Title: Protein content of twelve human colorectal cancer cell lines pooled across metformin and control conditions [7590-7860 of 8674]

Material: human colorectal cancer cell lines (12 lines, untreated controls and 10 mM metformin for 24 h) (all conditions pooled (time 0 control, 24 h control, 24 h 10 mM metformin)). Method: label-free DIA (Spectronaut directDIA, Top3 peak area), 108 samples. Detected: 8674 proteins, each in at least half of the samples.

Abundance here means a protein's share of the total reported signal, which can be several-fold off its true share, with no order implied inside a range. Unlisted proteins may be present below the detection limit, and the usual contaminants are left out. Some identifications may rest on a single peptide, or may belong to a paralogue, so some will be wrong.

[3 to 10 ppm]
symbol,protein id,name
ABHD4,Q8TB40,(Lyso)-N-acylphosphatidylethanolamine lipase
ABITRAM,Q9NX38,Protein Abitram
ABL1,P00519,Tyrosine-protein kinase ABL1
AGTPBP1,Q9UPW5,Cytosolic carboxypeptidase 1
AHDC1,Q5TGY3,Transcription factor Gibbin
ALG14,Q96F25,UDP-N-acetylglucosamine transferase subunit ALG14
ANKRD13D,Q6ZTN6,Ankyrin repeat domain-containing protein 13D
APBB1,O00213,Amyloid beta precursor protein binding family B member 1
ARHGAP31,Q2M1Z3,Rho GTPase-activating protein 31
ARID4B,Q4LE39,AT-rich interactive domain-containing protein 4B
ASB3,Q9Y575,Ankyrin repeat and SOCS box protein 3
ATAT1,Q5SQI0,Alpha-tubulin N-acetyltransferase 1
ATG4A,Q8WYN0,Cysteine protease ATG4A
ATG4C,Q96DT6,Cysteine protease ATG4C
ATP9B,O43861,Probable phospholipid-transporting ATPase IIB
B4GALT3,O60512,"Beta-1,4-galactosyltransferase 3"
B4GALT5,O43286,"Beta-1,4-galactosyltransferase 5"
BAAT,Q14032,Bile acid-CoA:amino acid N-acyltransferase
BCL3,P20749,B-cell lymphoma 3 protein
BICRA,Q9NZM4,BRD4-interacting chromatin-remodeling complex-associated protein
BLM,P54132,RecQ-like DNA helicase BLM
BNIP3,Q12983,BCL2/adenovirus E1B 19 kDa protein-interacting protein 3
BOD1L1,Q8NFC6,Biorientation of chromosomes in cell division protein 1-like 1
BRCA2,P51587,Breast cancer type 2 susceptibility protein
BRPF3,Q9ULD4,Bromodomain and PHD finger-containing protein 3
BTN3A3,O00478,Butyrophilin subfamily 3 member A3
C19orf12,Q9NSK7,Protein C19orf12
C2CD2,Q9Y426,C2 domain-containing protein 2
C3orf38,Q5JPI3,Uncharacterized protein C3orf38
C9orf85,Q96MD7,Uncharacterized protein C9orf85
CABIN1,Q9Y6J0,Calcineurin-binding protein cabin-1
CASTOR1,Q8WTX7,Cytosolic arginine sensor for mTORC1 subunit 1
CCDC61,Q9Y6R9,Centrosomal protein CCDC61
CCN2,P29279,CCN family member 2
CCNT2,O60583,Cyclin-T2
CD99L2,Q8TCZ2,CD99 antigen-like protein 2
CDC25C,P30307,M-phase inducer phosphatase 3
CDC42BPA,Q5VT25,Serine/threonine-protein kinase MRCK alpha
CDK17,Q00537,Cyclin-dependent kinase 17
CDKN1B,P46527,Cyclin-dependent kinase inhibitor 1B
CDPF1,Q6NVV7,Cysteine-rich DPF motif domain-containing protein 1
CDR2,Q01850,Cerebellar degeneration-related protein 2
CDR2L,Q86X02,Cerebellar degeneration-related protein 2-like
CDS1,Q92903,Phosphatidate cytidylyltransferase 1
CENPL,Q8N0S6,Centromere protein L
CENPP,Q6IPU0,Centromere protein P
CEP152,O94986,Centrosomal protein of 152 kDa
CEP76,Q8TAP6,Centrosomal protein of 76 kDa
CLCN2,P51788,Chloride channel protein 2
CLK1,P49759,Dual specificity protein kinase CLK1
CLSTN1,O94985,Calsyntenin-1
CMTM3,Q96MX0,CKLF-like MARVEL transmembrane domain-containing protein 3
CNST,Q6PJW8,Consortin
COL1A1,P02452,Collagen alpha-1(I) chain
COMMD9,Q9P000,COMM domain-containing protein 9
COP1,Q8NHY2,E3 ubiquitin-protein ligase COP1
CRB3,Q9BUF7,Protein crumbs homolog 3
CROCC,Q5TZA2,Rootletin
CUL7,Q14999,Cullin-7
CYLD,Q9NQC7,Ubiquitin carboxyl-terminal hydrolase CYLD
CYTH1,Q15438,Cytohesin-1
CYTH3,O43739,Cytohesin-3
DCDC2,Q9UHG0,Doublecortin domain-containing protein 2
DNAJC16,Q9Y2G8,DnaJ homolog subfamily C member 16
ERCC6,P0DP91,Chimeric ERCC6-PGBD3 protein
ETV3,P41162,ETS translocation variant 3
FA2H,Q7L5A8,Fatty acid 2-hydroxylase
FAAP100,Q0VG06,Fanconi anemia core complex-associated protein 100
FAM185A,Q8N0U4,Protein FAM185A
FAM234B,A2RU67,Protein FAM234B
FAR2,Q96K12,Fatty acyl-CoA reductase 2
FBXL15,Q9H469,F-box/LRR-repeat protein 15
FBXO11,Q86XK2,F-box only protein 11
FCGBP,Q9Y6R7,IgGFc-binding protein
FCHSD1,Q86WN1,F-BAR and double SH3 domains protein 1
FIG4,Q92562,Polyphosphoinositide phosphatase
FOSB,P53539,Protein FosB
FOXN3,O00409,Forkhead box protein N3
GAB2,Q9UQC2,GRB2-associated-binding protein 2
GALNT10,Q86SR1,Polypeptide N-acetylgalactosaminyltransferase 10
GATAD1,Q8WUU5,GATA zinc finger domain-containing protein 1
GID4,Q8IVV7,Glucose-induced degradation protein 4 homolog
GLIPR2,Q9H4G4,Golgi-associated plant pathogenesis-related protein 1
GNA12,Q03113,Guanine nucleotide-binding protein subunit alpha-12
GPSM2,P81274,G-protein-signaling modulator 2
GRAMD1A,Q96CP6,Protein Aster-A
GRAMD2B,Q96HH9,GRAM domain-containing protein 2B
GTF3A,Q92664,Transcription factor IIIA
GTPBP2,Q9BX10,GTP-binding protein 2
H2AC20/H2AC18,Q16777,Histone H2A type 2-C
HCFC2,Q9Y5Z7,Host cell factor 2
HDAC4,P56524,Histone deacetylase 4
HEATR5A,Q86XA9,HEAT repeat-containing protein 5A
HEATR6,Q6AI08,HEAT repeat-containing protein 6
HEXIM2,Q96MH2,Protein HEXIM2
HFE,Q30201,Hereditary hemochromatosis protein
HGSNAT,Q68CP4,Heparan-alpha-glucosaminide N-acetyltransferase
HLTF,Q14527,Helicase-like transcription factor
HNF4G,Q14541,Hepatocyte nuclear factor 4-gamma
HOMER3,Q9NSC5,Homer protein homolog 3
HOMEZ,Q8IX15,Homeobox and leucine zipper protein Homez
HYAL2,Q12891,Hyaluronidase-2
IFT57,Q9NWB7,Intraflagellar transport protein 57 homolog
IFT74,Q96LB3,Intraflagellar transport protein 74 homolog
IFT81,Q8WYA0,Intraflagellar transport protein 81 homolog
IL17RA,Q96F46,Interleukin-17 receptor A
IL6ST,P40189,Interleukin-6 receptor subunit beta
INIP,Q9NRY2,SOSS complex subunit C
IRS2,Q9Y4H2,Insulin receptor substrate 2
ITFG2,Q969R8,KICSTOR complex protein ITFG2
ITGA1,P56199,Integrin alpha-1
ITGA5,P08648,Integrin alpha-5
KAT6A,Q92794,Histone acetyltransferase KAT6A
KCTD18,Q6PI47,BTB/POZ domain-containing protein KCTD18
KCTD21,Q4G0X4,BTB/POZ domain-containing protein KCTD21
KDM8,Q8N371,Bifunctional peptidase and arginyl-hydroxylase JMJD5
KLC3,Q6P597,Kinesin light chain 3
KLHL42,Q9P2K6,Kelch-like protein 42
KMT2B,Q9UMN6,Histone-lysine N-methyltransferase 2B
LIN9,Q5TKA1,Protein lin-9 homolog
LMBRD1,Q9NUN5,Lysosomal cobalamin transport escort protein LMBD1
LMO4,P61968,LIM domain transcription factor LMO4
LRIF1,Q5T3J3,Ligand-dependent nuclear receptor-interacting factor 1
LRRC14,Q15048,Leucine-rich repeat-containing protein 14
LYSMD1,Q96S90,LysM and putative peptidoglycan-binding domain-containing protein 1
LYSMD3,Q7Z3D4,LysM and putative peptidoglycan-binding domain-containing protein 3
MAD2L2,Q9UI95,Mitotic spindle assembly checkpoint protein MAD2B
MAGED1,Q9Y5V3,Melanoma-associated antigen D1
MAML1,Q92585,Mastermind-like protein 1
MAN2B2,Q9Y2E5,Epididymis-specific alpha-mannosidase
MAP3K11,Q16584,Mitogen-activated protein kinase kinase kinase 11
MAP3K6,O95382,Mitogen-activated protein kinase kinase kinase 6
MAPK7,Q13164,Mitogen-activated protein kinase 7
MAPKAPK5,Q8IW41,MAP kinase-activated protein kinase 5
MARF1,Q9Y4F3,Meiosis regulator and mRNA stability factor 1
MBTPS2,O43462,Membrane-bound transcription factor site-2 protease
MCRS1,Q96EZ8,Microspherule protein 1
MED13L,Q71F56,Mediator of RNA polymerase II transcription subunit 13-like
MEF2C,Q06413,Myocyte-specific enhancer factor 2C
MFSD12,Q6NUT3,Major facilitator superfamily domain-containing protein 12
MFSD9,Q8NBP5,Major facilitator superfamily domain-containing protein 9
MIS18A,Q9NYP9,Protein Mis18-alpha
MKNK1,Q9BUB5,MAP kinase-interacting serine/threonine-protein kinase 1
MNX1,P50219,Motor neuron and pancreas homeobox protein 1
MSANTD2,Q6P1R3,Myb/SANT-like DNA-binding domain-containing protein 2
MUC4,Q99102,Mucin-4
MYO10,Q9HD67,Unconventional myosin-X
N4BP3,O15049,NEDD4-binding protein 3
NAA80,Q93015,N-alpha-acetyltransferase 80
NAALAD2,Q9Y3Q0,N-acetylated-alpha-linked acidic dipeptidase 2
NABP1,Q96AH0,SOSS complex subunit B2
NACC2,Q96BF6,Nucleus accumbens-associated protein 2
NARF,Q9UHQ1,Nuclear prelamin A recognition factor
NFX1,Q12986,Transcriptional repressor NF-X1
NKAPD1,Q6ZUT1,Uncharacterized protein NKAPD1
NKTR,P30414,NK-tumor recognition protein
NOSTRIN,Q8IVI9,Nostrin
NOTCH2,Q04721,Neurogenic locus notch homolog protein 2
NR2C2,P49116,Nuclear receptor subfamily 2 group C member 2
PACS2,Q86VP3,Phosphofurin acidic cluster sorting protein 2
PCGF6,Q9BYE7,Polycomb group RING finger protein 6
PEX7,O00628,Peroxisomal targeting signal 2 receptor
PFDN1,O60925,Prefoldin subunit 1
PFDN6,O15212,Prefoldin subunit 6
PHF8,Q9UPP1,Histone lysine demethylase PHF8
PIAS1,O75925,E3 SUMO-protein ligase PIAS1
PIBF1,Q8WXW3,Progesterone-induced-blocking factor 1
PLEKHF1,Q96S99,Pleckstrin homology domain-containing family F member 1
PLEKHG4,Q58EX7,Puratrophin-1
PNPLA4,P41247,Patatin-like phospholipase domain-containing protein 4
POLK,Q9UBT6,DNA polymerase kappa
PPP1R14C,Q8TAE6,Protein phosphatase 1 regulatory subunit 14C
PPP2R3C,Q969Q6,Serine/threonine-protein phosphatase 2A regulatory subunit B'' subunit gamma
PREX1,Q8TCU6,"Phosphatidylinositol 3,4,5-trisphosphate-dependent Rac exchanger 1 protein"
PRMT9,Q6P2P2,Protein arginine N-methyltransferase 9
PROM1,O43490,Prominin-1
PRR12,Q9ULL5,Proline-rich protein 12
PRR15L,Q9BU68,Proline-rich protein 15-like protein
PSRC1,Q6PGN9,Proline/serine-rich coiled-coil protein 1
PTCD2,Q8WV60,"Pentatricopeptide repeat-containing protein 2, mitochondrial"
QSER1,Q2KHR3,Glutamine and serine-rich protein 1
R3HDM2,Q9Y2K5,R3H domain-containing protein 2
RAB3A,P20336,Ras-related protein Rab-3A
RAB3B,P20337,Ras-related protein Rab-3B
RAP1GAP,P47736,Rap1 GTPase-activating protein 1
RASA4,O43374,Ras GTPase-activating protein 4
REPS2,Q8NFH8,RalBP1-associated Eps domain-containing protein 2
RFX3,P48380,Transcription factor RFX3
RHBDD3,Q9Y3P4,Rhomboid domain-containing protein 3
RHBDF1,Q96CC6,Inactive rhomboid protein 1
RHBDF2,Q6PJF5,Inactive rhomboid protein 2
RNF115,Q9Y4L5,E3 ubiquitin-protein ligase RNF115
RNF146,Q9NTX7,E3 ubiquitin-protein ligase RNF146
RNF169,Q8NCN4,E3 ubiquitin-protein ligase RNF169
RNFT1,Q5M7Z0,E3 ubiquitin-protein ligase RNFT1
RPAP2,Q8IXW5,Putative RNA polymerase II subunit B1 CTD phosphatase RPAP2
RTL8C,A6ZKI3,Retrotransposon Gag-like protein 8C
SARM1,Q6SZW1,NAD(+) hydrolase SARM1
SC5D,O75845,Lathosterol oxidase
SCAP,Q12770,Sterol regulatory element-binding protein cleavage-activating protein
SDHAF2,Q9NX18,"Succinate dehydrogenase assembly factor 2, mitochondrial"
SELENON,Q9NZV5,Selenoprotein N
SEMA4D,Q92854,Semaphorin-4D
SESTD1,Q86VW0,SEC14 domain and spectrin repeat-containing protein 1
SETD2,Q9BYW2,Histone-lysine N-methyltransferase SETD2
SHARPIN,Q9H0F6,Sharpin
SIN3B,O75182,Paired amphipathic helix protein Sin3b
SIVA1,O15304,Apoptosis regulatory protein Siva
SLC12A6,Q9UHW9,Solute carrier family 12 member 6
SLC25A35,Q3KQZ1,Solute carrier family 25 member 35
SLC27A1,Q6PCB7,Long-chain fatty acid transport protein 1
SLC29A2,Q14542,Equilibrative nucleoside transporter 2
SLC35B4,Q969S0,Nucleotide sugar transporter SLC35B4
SLC35D1,Q9NTN3,Nucleotide sugar transporter SLC35D1
SLC37A1,P57057,Glucose-6-phosphate exchanger SLC37A1
SLC39A6,Q13433,Zinc transporter ZIP6
SLC7A11,Q9UPY5,Cystine/glutamate transporter
SLX4,Q8IY92,Structure-specific endonuclease subunit SLX4
SMG6,Q86US8,Telomerase-binding protein EST1A
SMPD2,O60906,Sphingomyelin phosphodiesterase 2
SMPDL3A,Q92484,Cyclic GMP-AMP phosphodiesterase SMPDL3A
SMURF2,Q9HAU4,E3 ubiquitin-protein ligase SMURF2
SNX13,Q9Y5W8,Sorting nexin-13
SPHK1,Q9NYA1,Sphingosine kinase 1
ST7,Q9NRC1,Suppressor of tumorigenicity 7 protein
STK11,Q15831,Serine/threonine-protein kinase STK11
STK17A,Q9UEE5,Serine/threonine-protein kinase 17A
STXBP4,Q6ZWJ1,Syntaxin-binding protein 4
SUCO,Q9UBS9,SUN domain-containing ossification factor
TADA2B,Q86TJ2,Transcriptional adapter 2-beta
TASOR2,Q5VWN6,Protein TASOR 2
TATDN3,Q17R31,Deoxyribonuclease TATDN3
TEP1,Q99973,Telomerase protein component 1
TGFBR2,P37173,TGF-beta receptor type-2
TIMM8A,O60220,Mitochondrial import inner membrane translocase subunit Tim8 A
TLCD1,Q96CP7,TLC domain-containing protein 1
TMEM120B,A0PK00,Transmembrane protein 120B
TMEM131,Q92545,Transmembrane protein 131
TMEM248,Q9NWD8,Transmembrane protein 248
TMEM258,P61165,Dolichyl-diphosphooligosaccharide--protein glycosyltransferase subunit TMEM258
TNFAIP3,P21580,Tumor necrosis factor alpha-induced protein 3
TNK1,Q13470,Non-receptor tyrosine-protein kinase TNK1
TRMT10A,Q8TBZ6,tRNA methyltransferase 10 homolog A
TRMT13,Q9NUP7,tRNA:m(4)X modification enzyme TRM13 homolog
TUT4,Q5TAX3,Terminal uridylyltransferase 4
UBE2E2,Q96LR5,Ubiquitin-conjugating enzyme E2 E2
UGCG,Q16739,Ceramide glucosyltransferase
UNC13B,O14795,Protein unc-13 homolog B
USP54,Q70EL1,Ubiquitin carboxyl-terminal hydrolase 54
VAMP4,O75379,Vesicle-associated membrane protein 4
VEZF1,Q14119,Vascular endothelial zinc finger 1
VHL,P40337,von Hippel-Lindau disease tumor suppressor
VPS13D,Q5THJ4,Intermembrane lipid transfer protein VPS13D
WASH6P,Q9NQA3,WAS protein family homolog 6
WDCP,Q9H6R7,WD repeat and coiled-coil-containing protein
WDR47,O94967,WD repeat-containing protein 47
WWOX,Q9NZC7,WW domain-containing oxidoreductase
XRCC3,O43542,DNA repair protein XRCC3
YIPF2,Q9BWQ6,Protein YIPF2
ZBTB1,Q9Y2K1,Zinc finger and BTB domain-containing protein 1
ZBTB11,O95625,Zinc finger and BTB domain-containing protein 11
ZFAND3,Q9H8U3,AN1-type zinc finger protein 3
ZFP2,Q6ZN57,Zinc finger protein ZFP2
ZFPM1,Q8IX07,Zinc finger protein ZFPM1
ZMYM1,Q5SVZ6,Zinc finger MYM-type protein 1
ZNF280C,Q8ND82,Zinc finger protein 280C
ZNF462,Q96JM2,Zinc finger protein 462
ZNF639,Q9UID6,Zinc finger protein 639
ZNF740,Q8NDX6,Zinc finger protein 740
ZNF8,P17098,Zinc finger protein 8
ZNF852,Q6ZMS4,Zinc finger protein 852